Pumilio homolog 1 (pum1) in Danio rerio

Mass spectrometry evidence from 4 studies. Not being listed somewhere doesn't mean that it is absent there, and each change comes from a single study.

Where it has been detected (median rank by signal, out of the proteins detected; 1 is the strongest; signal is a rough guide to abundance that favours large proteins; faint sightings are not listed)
- PAC2 cells  no. 480 of 6400 (1 study)
- atrium  no. 2700 of 5300 (1 study)
- ventricle  no. 3000 of 5000 (1 study)
- liver  no. 3100 of 5200 (1 study)
- larval trunk  no. 4000 of 5700 (1 study)